Chromosome partitioning protein ParA (Fjoh_4571) in Flavobacterium johnsoniae

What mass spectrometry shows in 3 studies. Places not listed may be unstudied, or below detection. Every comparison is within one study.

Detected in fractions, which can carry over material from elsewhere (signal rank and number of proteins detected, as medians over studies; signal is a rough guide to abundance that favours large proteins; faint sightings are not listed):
cultured cells, membranes  #91 of 1700 (2 studies, 55 to 130)
cultured cells, outer membrane  #250 of 1800 (1 study)
cultured cells, soluble fraction  #610 of 2400 (1 study)

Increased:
membranes of Flavobacterium johnsoniae UW101 bamA depletion strain grown in CYE medium; BamA depletion (aTC removed 6 h) vs BamA induced (with aTC): 2.4-fold (n=3)